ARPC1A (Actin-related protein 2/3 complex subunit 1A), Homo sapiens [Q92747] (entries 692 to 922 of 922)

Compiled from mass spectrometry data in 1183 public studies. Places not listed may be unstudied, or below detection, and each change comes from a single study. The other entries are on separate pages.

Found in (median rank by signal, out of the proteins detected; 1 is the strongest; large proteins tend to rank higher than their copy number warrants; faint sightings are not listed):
• OCI-AML5 cells — no. 4000 of 5900 (1 study)
• embryoid bodies — no. 4600 of 7200 (1 study)
• NCI-H1568 cells — no. 4700 of 7200 (1 study)
• HMC3 cells — no. 5100 of 8100 (2 studies, 4700 to 5500)
• RC-K8 cells — no. 5000 of 7800 (1 study)
• Ewing sarcoma cells — no. 4900 of 7300 (1 study)
• HMy2.C1R cells — no. 5400 of 7700 (1 study)
• OCI-Ly1 cells — no. 5500 of 7900 (1 study)

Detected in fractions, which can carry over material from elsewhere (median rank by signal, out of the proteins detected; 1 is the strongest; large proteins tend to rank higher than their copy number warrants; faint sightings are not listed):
• IMR-90 cells, soluble fraction — no. 160 of 7100 (1 study)
• angular gyrus, sarkosyl-insoluble fraction — no. 390 of 7500 (1 study)
• IMR-90 cells, insoluble fraction — no. 450 of 7300 (1 study)
• gastric mucus, mucus — no. 190 of 970 (1 study)
• LS1034 cells, culture medium — no. 500 of 5700 (1 study)
• white matter, extracellular vesicles — no. 430 of 3500 (1 study)
• angular gyrus, Sarkosyl-soluble fraction — no. 470 of 4000 (1 study)
• cerebral cortex, sarkosyl-insoluble fraction — no. 320 of 1800 (1 study)
• foreskin fibroblasts, nucleus — no. 510 of 4500 (1 study)
• HUVEC, culture medium — no. 440 of 3100 (1 study)
• iPSC-derived cortical neurons, insoluble fraction — no. 490 of 3200 (1 study)
• fetal cortex cerebroids, cellular CHAPS-soluble fraction — no. 460 of 2700 (1 study)
• aorta, heparin cation exchange peak — no. 390 of 1900 (1 study)
• hippocampus, RIPA buffer extract — no. 580 of 4200 (1 study)
• NCI-H2081 cells, culture medium — no. 350 of 1400 (1 study)
• blood serum, depleted of abundant proteins — no. 330 of 1200 (1 study)
• spinal cord, synaptoneurosomes — no. 730 of 5500 (1 study)
• iPSC-derived motor neurons, synaptosomes — no. 570 of 3300 (1 study)
• hippocampus, lysis buffer extract — no. 650 of 4300 (1 study)
• cerebral cortex, synaptoneurosomes — no. 740 of 5400 (1 study)
• iPSC-derived astrocytes, extracellular vesicles — no. 620 of 3600 (1 study)
• trophectoderm stem cells, extracellular vesicles — no. 510 of 2300 (1 study)
• HBEC34-KT cells, culture medium — no. 770 of 5000 (1 study)
• fetal cortex cerebroids, soluble ECM fraction — no. 580 of 2800 (1 study)
• aorta, anion exchange late peak — no. 450 of 1700 (1 study)
• keratinocytes, integrin adhesion complexes — no. 420 of 1500 (1 study)
• aorta, whole extract — no. 510 of 2000 (1 study)
• fibroblasts, culture medium — no. 490 of 1700 (1 study)
• brain microvascular endothelial cells, extracellular vesicles — no. 640 of 2900 (1 study)
• HEK293 cells, nucleoplasm — no. 760 of 4000 (1 study)
• ASC52telo cells, extracellular vesicles — no. 730 of 3700 (1 study)
• iPSC-derived astrocytes, extracellular vesicles (Homo sapiens with JC polyomavirus) — no. 750 of 3600 (1 study)
• Huh7 cells, cytoplasm — no. 950 of 5700 (1 study)
• amniotic fluid, extracellular vesicles — no. 820 of 4100 (2 studies, 780 to 850)
• MCF7 cells, extracellular vesicles — no. 680 of 2600 (1 study)
• HEK293F cells, sucrose cushion pellet — no. 600 of 2000 (1 study)
• frontal cortex, sarkosyl-insoluble fraction — no. 620 of 2100 (1 study)
• glioblastoma cells, culture medium — no. 660 of 2400 (1 study)
• MDA-MB-231 cells, culture medium — no. 740 of 3000 (1 study)
• engineered vascular tissue, soluble extract — no. 1200 of 8100 (1 study)
• virions (Human betaherpesvirus 5 with Homo sapiens) — no. 730 of 2800 (1 study)
• SW480 cells, culture medium — no. 1000 of 5100 (1 study)
• KM12L4a cells, culture medium — no. 730 of 2700 (1 study)
• iPSC-derived cardiac fibroblast matrix, decellularized extracellular matrix — no. 1100 of 5700 (1 study)
• T128 cells, cell surface — no. 780 of 2800 (1 study)
• retina, lysis buffer extract — no. 1000 of 4400 (1 study)
• fibroblasts, cytosol — no. 1200 of 6100 (1 study)
• fibroblasts, cytosol (Homo sapiens with Murine respirovirus) — no. 1200 of 5900 (1 study)
• neuroblastoma xenograft, plasma membrane — no. 1000 of 4300 (1 study)
• iPSC-derived astrocytes, culture medium — no. 860 of 3100 (1 study)
• NB-EBC1 cells, plasma membrane — no. 1100 of 5000 (1 study)
• HEK293F cells, nucleus — no. 1100 of 5100 (1 study)
• HEK293T cells, microsomes — no. 1200 of 6400 (1 study)
• NBL-S cells, plasma membrane — no. 1100 of 4800 (1 study)
• MDA-MB-231 cells, cytosol — no. 1000 of 4200 (1 study)
• engineered vascular tissue, ECM-enriched extract (guanidine) — no. 1400 of 7800 (1 study)
• brain white matter, myelin — no. 1100 of 4600 (1 study)
• foreskin fibroblasts, cytoplasm — no. 1300 of 5900 (1 study)
• LAPC-4 cells, extracellular vesicles — no. 1300 of 5600 (1 study)
• A549 cells, early endosomes (Homo sapiens with Influenza A virus) — no. 1400 of 7400 (1 study)
• cancer-associated fibroblasts, culture medium — no. 1200 of 4100 (1 study)
• NGP cells, plasma membrane — no. 1400 of 5500 (1 study)
• BLaER1 cells, chromatin — no. 1400 of 4800 (1 study)
• HEK293 cells, mitochondria — no. 1400 of 5000 (2 studies, 860 to 2000)
• HEK293F cells, cytoplasm — no. 1700 of 5700 (1 study)
• A549 cells, late endosomes (Homo sapiens with Influenza A virus) — no. 2000 of 7200 (1 study)
• fibroblasts, organelles (Homo sapiens with Murine respirovirus) — no. 2000 of 6700 (1 study)

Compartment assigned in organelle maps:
• cytoplasm — MRC-5 cells, fibroblasts
• cytosol — HFFF2 cells, SGBS preadipocytes, iNeurons, iPSC-CMs

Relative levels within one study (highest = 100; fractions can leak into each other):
• HCC1143 cells 100, HCC1419 cells 65, HCC38 cells 56, BT-20 cells 45, down to SUM149PT cells 28
• cortical neurons 100, neural progenitor cells 43, induced pluripotent stem cells 25
• hepatocytes 100, hepatic stellate cells 99, liver sinusoidal endothelial cells 28, Kupffer cells 6
• foreskin fibroblasts 100, embryoid bodies 52, embryonic stem cells 51
• foreskin fibroblasts 100, embryoid bodies 71, embryonic stem cells 56
• Caki-1 cells 100, ECRF24 cells 64, Caki-2 cells 41, A-498 cells 20, down to ACHN cells 20
• RS4;11 cells 100, KG-1a cells 93, SIG-M5 cells 82, THP-1 cells 56, down to ME-1 cells 11
• RPMI-7951 cells 100, SK-MEL-3 cells 53, G-361 cells 49, SK-MEL-1 cells 34, down to A375 cells 25
• SUP-B15 cells 100, KOPN-8 cells 75, 697 cells 75, HAL-01 cells 74, down to HPB-ALL cells 28
• fractions of trophectoderm stem cells: extracellular vesicles 100, whole 43, nanovesicles 20
• RPE1 cells 100, HEK293T cells 65, U2OS cells 47, HCT116 cells 24
• SNU-387 cells 100, SNU-182 cells 61, Huh7 cells 46, HuH-6 cells 37, down to PLC/PRF/5 cells 6
• SK-MEL-147 cells 100, LPS141 cells 96, BLM cells 70, MCF7 cells 44, down to K562 cells 5
• HPAC cells 100, PANC-1 cells 47, MIA PaCa-2 cells 39, Panc 10.05 cells 37, down to SW1990 cells 25
• RKO cells 100, GAMG cells 59, HEK293 cells 53, U2OS cells 51, down to K562 cells 4
• SNU-387 cells 100, SNU-182 cells 62, PH5CH-LTm cells 48, Huh7 cells 46, down to PLC/PRF/5 cells 6
• NCI-H1975 cells culture medium 100, NCI-H23 cells culture medium 55, NCI-H1437 cells culture medium 40
• astrocytes membranes 100, GIN28 cells membranes 95, GIN8 cells membranes 70, GIN31 cells membranes 31
• NIH:OVCAR-3 cells 100, ES-2 cells 98, SK-OV-3 cells 83, KURAMOCHI cells 76, down to OVSAHO cells 38
• fractions of HEK293T cells: microsomes 100, whole 74, SEC61b-positive ER membrane vesicles 47
• fractions of MDA-MB-231 cells: large extracellular vesicles 100, motile vesicles 68, blebbisomes 65, small extracellular vesicles 36

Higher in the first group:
• actinomycin D + nutlin-3a vs untreated — human A549 lung carcinoma cells (lysate) — 5.4x (n=3)
• PR8 virus with NS1 F103/M106 infection vs mock — human A549 cells — 1.5x (n=6)
• SARS-CoV-2 infection (24 h) vs mock — human Calu-3 cells — 1.4x (n=3)
• day 43 vs day 0 of differentiation — human cerebral organoids derived from stem cells — 1.6x (n=4)
• day 70 vs day 0 of differentiation — human cerebral organoids derived from stem cells — 1.9x (n=4)
• day 120 vs day 0 of differentiation — human cerebral organoids derived from stem cells — 2x (n=4)
• neurons vs neural progenitor cells — cortical neurons differentiated from human induced pluripotent stem cells vs neural progenitor cells differentiated from human induced pluripotent stem cells — 2.3x (n=6)
• cortical organoids (IDMA medium) vs undifferentiated iPSCs — 10-week cortical organoids differentiated from human induced pluripotent stem cells vs human induced pluripotent stem cells (UCLiOO017-A-1 line) — 3.2x (n=3)
• cortical organoids (BrainPhys medium) vs undifferentiated iPSCs — 10-week cortical organoids differentiated from human induced pluripotent stem cells vs human induced pluripotent stem cells (UCLiOO017-A-1 line) — 2.3x (n=3)
• HSV-1 RF (3 h) vs mock — nuclear fraction of primary human foreskin fibroblasts — 1.7x (n=3)
• high-irradiance red light vs dark control — human HaCaT keratinocytes — quantified only in red light (n=4)
• chronic heat stress 39 °C for 4 days vs 37 °C, Hsp90β knockout — human HEK293T cells — 1.5x (n=3)
• 14 days on 2D polystyrene vs day 0 — CD34-positive hematopoietic stem cells from mobilized peripheral blood of healthy donors, expanded in vitro — 1.7x (n=4)
• 14 days on 3D PDMS scaffolds vs day 0 — CD34-positive hematopoietic stem cells from mobilized peripheral blood of healthy donors, expanded in vitro — 1.6x (n=4)
• HNF4A DNA-binding domain deletion vs wild type, at day 16 — immature hepatocytes (day 16 of differentiation) derived from human embryonic stem cells — 1.7x (n=4)
• sodium butyrate (0.5 mM, 5 days) vs undifferentiated — human HL-60 clone 15 cells — 1.6x (n=4)
• sodium butyrate plus IL-5 (5 days) vs undifferentiated — human HL-60 clone 15 cells — 1.8x (n=4)
• Zika virus infection vs mock, in empty-vector control cells — human Huh7.5 hepatoma cells transduced with lentivirus — 2.6x (n=4)
• Ngn2-induced neurons (18 days) vs hiPSCs — human hiPSC-derived Ngn2-induced neurons vs human hiPSCs — 3.6x (n=2)
• day 1 vs day 0 of neuronal differentiation — H9 human embryonic stem cells differentiating into induced neurons by NGN2 induction — 1.3x (n=2)
• day 2 vs day 0 of neuronal differentiation — H9 human embryonic stem cells differentiating into induced neurons by NGN2 induction — 1.6x (n=2)
• day 4 vs day 0 of neuronal differentiation — H9 human embryonic stem cells differentiating into induced neurons by NGN2 induction — 1.7x (n=2)
• day 6 vs day 0 of neuronal differentiation — H9 human embryonic stem cells differentiating into induced neurons by NGN2 induction — 1.8x (n=2); this study has 3 more such comparisons
• 9 days of differentiation vs undifferentiated iPSCs — human iPSC-derived NGN2-induced glial-free excitatory neurons (igNeurons) differentiated from iPSCs — 3.4x (n=3)
• day 40 neurons vs undifferentiated iPSCs — human iPSC-derived NGN2-induced glial-free excitatory neurons (igNeurons) differentiated from iPSCs — 3.5x (n=3)
• day 7 of neuronal induction vs undifferentiated iPSCs — human iPSC-derived cells carrying doxycycline-inducible NGN2, cultured feeder-free — 2.2x (n=3)
• day 14 of neuronal induction vs undifferentiated iPSCs — human iPSC-derived cells carrying doxycycline-inducible NGN2, cultured feeder-free — 2.1x (n=3)
• day 28 of neuronal differentiation vs undifferentiated iPSCs — human KOLF2.1J iPSCs differentiated into neurons in culture — 2.6x (n=5)
• day 17 of differentiation vs day 0 iPSCs — human Ff-I01 iPSCs differentiated into hepatocyte-like cells in 2D culture — 1.4x (n=2)
• apical-out suspension culture vs Matrigel culture, both in differentiation medium for 6 days — human jejunal enteroids derived from adult stem cells — 2x (n=4)
• imatinib-resistant ImR vs parental K562, both drug-free — human K562 chronic myeloid leukemia cells and their imatinib-resistant derivative ImR — 1.7x (n=4)
• day 15 of differentiation vs day 0, wild type — human LUHMES cells differentiated towards neurons in culture — 3.6x (n=3)
• squamous cell carcinoma vs adenocarcinoma — primary non-small cell lung tumours from patients — 1.9x (n=24)
• long-term estrogen-deprived (LTED) vs parental, both serum-starved and unstimulated — human MCF7 breast cancer cells — 1.9x (n=3)
• tamoxifen-resistant (TAMR) vs parental, both serum-starved and unstimulated — human MCF7 breast cancer cells — 2.1x (n=3)
• long-term estrogen-deprived (LTED) cells in their own estrogen-free medium vs parental cells in normal medium — human MCF7 breast cancer cells — 1.8x (n=3)
• tamoxifen-resistant (TAMR) cells with 4-hydroxytamoxifen vs parental cells in normal medium — human MCF7 breast cancer cells — 2.1x (n=3)
• long-term estrogen deprivation vs parental regular medium — human MCF7 breast cancer cells — 1.8x (n=3)
• palbociclib (7 days) vs DMSO — serum-free culture medium of human MDA-MB-231 breast cancer cells — 1.4x (n=3)
• day 21 neural stem cells vs day 0 iPSCs — 3D neural stem cell spheroids derived from human SBAD2 iPSCs by neural induction vs human SBAD2 induced pluripotent stem cells — 1.5x (n=5)
• DOT1L inhibitor plus EZH2 inhibitor vs DMSO — human OCI-Ly18 diffuse large B cell lymphoma cells — 1.5x (n=4)
• pancreatic ductal adenocarcinoma vs normal — formalin-fixed paraffin-embedded pancreas tissue from people — 1.8x (n=9)
• day 8 vs day 0 of neuronal induction, 2D culture — human ReNcell neural stem cells differentiated into neurons — 1.7x (n=2)
• day 18 vs day 0 of neuronal induction, 2D culture — human ReNcell neural stem cells differentiated into neurons — 2x (n=2)
• formic acid vs water resuspension of the pellet — proteinase K-resistant amyloid-enriched pellet from human RT4 bladder cancer cells — quantified only in Formic acid (n=3)
• lesional vs normally looking skin of psoriasis patients — skin biopsies of human volunteers and psoriasis patients — 3x (n=5)
• hypoxia vs normoxia, both at pH 6.4 — human SW1222 colorectal cancer cells — 1.6x (n=3)
• Sertoli cell only syndrome vs obstructive azoospermia with normal spermatogenesis — formalin-fixed paraffin-embedded testis biopsies from men with azoospermia — 1.9x (n=9)
• Semliki Forest virus infection vs mock — human THP-1 cells — 1.7x (n=4)

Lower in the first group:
• dBET6-resistant vs parental — human A1847 ovarian cancer cells — 2x (n=4)
• thalidomide-degrader-resistant vs parental — human A1847 ovarian cancer cells — 1.7x (n=4)
• Crohn's disease affected area vs control — ascending colon biopsies from pediatric patients — 1.7x (n=32)
• ulcerative colitis affected area vs control — ascending colon biopsies from pediatric patients — 1.9x (n=30)
• SARS-CoV-2 infection vs mock — primary human brain astrocytes cultured from healthy cortical tissue — 1.6x (n=3)
• HIV-1 and SARS-CoV-2 co-infection vs mock — primary human brain astrocytes cultured from healthy cortical tissue — 1.8x (n=3)
• EBV infection (4 days) vs uninfected — primary B cells isolated from human peripheral blood and cultured — 1.3x (n=3)
• EBV infection (7 days) vs uninfected — primary B cells isolated from human peripheral blood and cultured — 1.5x (n=3)
• leukocyte adhesion deficiency vs healthy — purified blood neutrophil granulocytes from humans — 1.8x (n=3)
• CSC-enriched spheroids in serum-free 3D culture vs adherent parental cells in serum-containing medium — human HCT116 colorectal cancer cells — 2x (n=3)
• COX6B1 knockout vs wild type — human HEK293 cells — 1.8x (n=3)
• OX40L overexpression vs wild type — human HEK293T cells — 1.6x (n=4)
• MG132 vs DMSO in complete medium — human HEK293T cells — 1.5x (n=4)
• HCMV infection (72 h) vs mock, in wild-type cells — human HFF-1 foreskin fibroblasts — 1.7x (n=4)
• venetoclax-azacitidine resistant subline vs parental — human HL-60 acute myeloid leukemia cells — 2.4x (n=4)
• MERS-CoV infection (24 h) vs mock — human Huh7 hepatoma cells — 1.4x (n=3)
• aneurysm tissue without thrombus vs control aorta — infrarenal abdominal aorta tissue from human adults — 3.9x (n=5)
• lesional psoriasis skin vs healthy control skin — laser-microdissected inner epidermis (excluding stratum corneum) of human skin biopsies — 1.5x (n=8)
• differentiation day 3 (72 h) vs proliferating myoblasts (day -1) — immortalized human KM155C25 skeletal muscle satellite cells — 1.6x (n=3)
• differentiation day 4 (96 h) vs proliferating myoblasts (day -1) — immortalized human KM155C25 skeletal muscle satellite cells — 1.7x (n=3)
• hepatocellular carcinoma tumor vs adjacent non-tumor tissue — liver tissue from patients with hepatocellular carcinoma — 1.5x (n=124)
• hepatocellular carcinoma tumor vs matched adjacent non-tumor tissue — liver tissue of hepatocellular carcinoma patients — 1.8x (n=8)
• lymphocyte-rich hepatocellular carcinoma vs adjacent normal tissue — formalin-fixed paraffin-embedded liver tissue from patients with hepatocellular carcinoma — 2.1x (n=13)
• hepatocellular carcinoma tumor vs adjacent non-tumorous liver — immune cell-depleted cell pellets (tumor, hepatocyte and stromal cells) from liver tissue of patients with hepatocellular carcinoma — 1.8x (n=29)
• doxycycline-induced EWSR1-FLI1 knockdown vs untreated — human MHH-ES-1 Ewing sarcoma cells with doxycycline-inducible EWSR1-FLI1 shRNA — 1.5x (n=3)
• PC3 prostate cancer cells vs benign RWPE-1 cells, both in MEM — human PC3 prostate cancer cells vs human RWPE-1 benign prostate epithelial cells — 1.7x (n=3)
• prostate cancer (all five grades pooled) vs benign prostatic hyperplasia — prostate tissue from men after radical prostatectomy — 2.5x (n=5)
• doxycycline-induced EWSR1-FLI1 knockdown vs untreated — human RD-ES Ewing sarcoma cells with doxycycline-inducible EWSR1-FLI1 shRNA — 1.8x (n=3)
• retinoic acid in 10% FBS for 6 days vs undifferentiated — human SH-SY5Y neuroblastoma cells — 1.6x (n=3)
• retinoic acid in 3% FBS for 6 days vs undifferentiated — human SH-SY5Y neuroblastoma cells — 2.2x (n=3)
• FB23-2 (8 µM, 24 h) vs DMSO — patient-derived SU-DIPGXIII diffuse midline glioma cells — 1.7x (n=3)
• MZ1-resistant vs parental — human SUM159 breast cancer cells — 1.8x (n=4)
• temozolomide for 6 days vs untreated — human U251 glioblastoma cells under continuous temozolomide treatment — 1.5x (n=5)
• U266 EVs vs MM.1s EVs — extracellular vesicles from human U266 multiple myeloma cells vs extracellular vesicles from human MM.1s multiple myeloma cells — 4.2x (n=3)
• TA shRNA knockdown vs no knockdown, both with doxycycline for 9 days — human WaGa Merkel cell carcinoma cells — 1.5x (n=3)

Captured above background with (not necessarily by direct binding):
• HA-SARS-CoV-2 NSP3 macrodomain pull-down vs control pull-down — anti-HA pull-downs from human A549 cells expressing HA-tagged viral proteins — 4.4x (n=4)
• StcE E447D pull-down vs unenriched lysate — StcE E447D mucin pull-downs from human Capan-2 pancreatic cancer cell lysate vs human Capan-2 pancreatic cancer cell lysate — 24x (n=3)
• FLAG-TurboID-UPF1 vs FLAG-TurboID alone, in SMG7 knockout cells — streptavidin pull-downs of biotinylated proteins from human Flp-In T-REx 293 cells expressing FLAG-TurboID constructs — quantified only in UPF1 SMG7 KO (n=3)
• TurboID-UPF3B wild type vs TurboID control — proximity-labelled proteins in human Flp-In T-REx 293 UPF3B knockout cells — quantified only in UPF3B wild type (n=3)
• CPOX-HA pull-down vs mock — anti-HA pull-downs from human HEK293 cells — 2.2x (n=4)
• SFB-FAM134B pull-down vs SFB-empty pull-down, both with non-targeting siRNA — pull-downs of SFB-tagged proteins from human HEK293T cells — 2x (n=3)
• ZNF746 miniTurbo pull-down (DMSO) vs NLS-miniTurbo control — streptavidin pull-downs of biotinylated proteins from human HEK293T cells expressing miniTurbo fusions — quantified only in ZNF746 DMSO (n=3)
• anti-GFP vs anti-IgG pull-down, cells expressing GFP — immunoprecipitates from human HEK293T cells — 4.1x (n=3)
• AKAP2 pull-down vs empty vector pull-down — Strep-Tactin pull-downs from human HEK293T cells — quantified only in AKAP2 bait (n=3)
• ArpC5-GFP pull-down vs GFP alone, not infected — anti-GFP pull-downs from hTERT-immortalized human umbilical vein endothelial cells — quantified only in ArpC5, uninfected (n=3, technical repeats)
• ArpC5-GFP pull-down vs GFP alone, infected with Neisseria meningitidis — anti-GFP pull-downs from hTERT-immortalized human umbilical vein endothelial cells — quantified only in ArpC5, infected (n=3, technical repeats)
• anti-AAK1 IP from wild-type vs AAK1 knockout cells — anti-AAK1 immunoprecipitates from human hTERT RPE1 cells — 6.7x (n=4)
• StcE E447D pull-down vs unenriched lysate — StcE E447D mucin pull-downs from human OVCAR-3 ovarian cancer cell lysate vs human OVCAR-3 ovarian cancer cell lysate — 25x (n=3)

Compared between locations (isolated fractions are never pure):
• late vs early endosomes, infected without amphotericin B — Homo sapiens A549 cells — 1.5x lower (n=3)
• immune-enriched vs tumor-enriched cellular neighborhood — archival FFPE triple-negative breast cancer tissue, laser-microdissected cellular neighborhoods — 2x lower (n=4)
• CAF secretome vs colorectal cancer cell secretome — Homo sapiens culture medium — 1.4x higher (n=9)
• cancer-associated fibroblasts vs cancer cell lines — Homo sapiens — 2.7x higher (n=3)
• nucleus vs cytosol, resting cells — Homo sapiens CD4+ T cells — 1.8x lower (n=3)
• membrane/organelle fraction vs cytosol, resting cells — Homo sapiens CD4+ T cells — 2.7x lower (n=3)
• isolated cerebral vessels vs bulk cortical tissue — cortical brain tissue of healthy adult humans — 3.3x lower (n=4)
• nucleus vs cytoplasm in mock-infected cells — Homo sapiens cultured cells — 1.6x lower (n=4)
• cultured fibroblasts vs cultured keratinocytes — Homo sapiens — 1.7x lower (n=5)
• fibroblastic foci vs IPF alveoli — laser-capture microdissected formalin-fixed lung tissue from humans — 2.1x higher (n=12)
• foreskin fibroblasts vs H9 embryonic stem cells — Homo sapiens — 1.9x higher (n=3)
• foreskin fibroblasts vs HS980 embryonic stem cells — Homo sapiens — 1.7x higher (n=3)
• nuclear vs cytoplasmic fraction, mock-infected — Homo sapiens foreskin fibroblasts — 3.7x higher (n=3)
• nuclear fraction vs cytoplasmic fraction — Homo sapiens HEK293F cells — 2x higher (n=4)
• Huh-7 Lunet hepatoma cells vs HEK293 cells — Homo sapiens — 1.6x lower (n=4)
• 30,000 g pellet vs 10,000 g pellet — extracellular vesicles from conditioned medium of human Jurkat cells — 2x higher (n=3)
• 100,000 g pellet vs 10,000 g pellet — extracellular vesicles from conditioned medium of human Jurkat cells — 2.9x higher (n=3)
• KURAMOCHI vs OVSAHO cells — Homo sapiens — 2x higher (n=6)
• liver sinusoidal endothelial cells vs hepatocytes — Homo sapiens — 3.3x lower (n=3)
• MoVes vs small EVs — extracellular vesicles from human MDA-MB-231 breast cancer cells — 1.9x higher (n=3)
• nucleus vs cytosol — human neural stem cells — 1.8x lower (n=4)
• hSYN1::dTomato+ neurons vs SOX2::EGFP+ progenitors at day 60 — Homo sapiens — 1.3x higher (n=3)
• hSYN1::dTomato+ neurons vs SOX2::EGFP+ progenitors at day 90 — Homo sapiens — 1.4x higher (n=3)
• large EVs vs small EVs, both from non-demented controls — Homo sapiens prefrontal cortex — 2.9x lower (n=3, technical repeats)
• SCC-25 cells vs HSC-6 cells — Homo sapiens — 2.1x lower (n=3)
• small extracellular vesicles vs cell lysate — human SW480 colorectal cancer cells — 8.2x higher (n=3)
• large extracellular vesicles vs cell lysate — human SW480 colorectal cancer cells — 7.9x higher (n=3)
• small membrane-bound remnants vs cell lysate — human SW480 colorectal cancer cells — 3.3x higher (n=3)
• small extracellular vesicles vs cell lysate — human SW620 colorectal cancer cells — 20x higher (n=3)
• large extracellular vesicles vs cell lysate — human SW620 colorectal cancer cells — 20x higher (n=3)
• small membrane-bound remnants vs cell lysate — human SW620 colorectal cancer cells — 9x higher (n=3)
• fibroblast-like synoviocytes vs mesenchymal stromal cells — Homo sapiens — 2.4x lower (n=5)
• extracellular vesicles vs whole cell lysate — Homo sapiens trophectoderm stem cells — 2.6x higher (n=6)
• whole adipose tissue vs stromal vascular fraction — Homo sapiens — 1.7x higher (n=7)

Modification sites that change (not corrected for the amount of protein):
• K36 acetylation (Q92747): HDAC3 knockout with catalytically inactive HDAC3 vs wild type — human HAP1 cells — 1.4x lower (n=3)
• S298 phosphorylation (Q92747): 30 min anti-IgM stimulation vs unstimulated, both with DMSO solvent — human BL-2 Burkitt lymphoma cells — 1.5x higher (n=2)